Title: ZDHHC13 – Palmitoyltransferase, Sus scrofa [A0A480HRH1]

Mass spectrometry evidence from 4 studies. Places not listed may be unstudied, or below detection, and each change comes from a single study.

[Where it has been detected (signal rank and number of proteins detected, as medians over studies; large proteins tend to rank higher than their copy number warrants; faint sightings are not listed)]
- proximal colon | rank 2200 of 3500 (1 study)
- pancreatic ductal organoids | rank 3800 of 8300 (1 study)
- pancreas | rank 4300 of 6500 (2 studies, 4100 to 4600)